## Bordetella pertussis BP1727 (Exported protein)

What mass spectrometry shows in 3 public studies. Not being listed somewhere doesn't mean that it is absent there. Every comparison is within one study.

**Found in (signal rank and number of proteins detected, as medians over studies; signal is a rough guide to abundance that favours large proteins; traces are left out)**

- cultured cells: rank 340 of 1700 (2 studies, 280 to 410)

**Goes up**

- JN1 rplN 5'-UTR mutant vs wild type, in Bordetella pertussis Tohama I bacterial cells grown in Stainer-Scholte medium: 1.8-fold (n=3)

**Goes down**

- iron-depleted vs iron-replete medium, wild type, in Bordetella pertussis Tohama I cultured in Steiner-Scholte medium: quantified only in WT iron-replete (n=4)
- iron-depleted vs iron-replete medium, hfq mutant, in Bordetella pertussis Tohama I cultured in Steiner-Scholte medium: quantified only in hfq mutant iron-replete (n=4)
- JN1 rplN 5'-UTR mutant vs wild type, in TCA-precipitated culture supernatant of Bordetella pertussis Tohama I grown in Stainer-Scholte medium: 1.8-fold (n=3)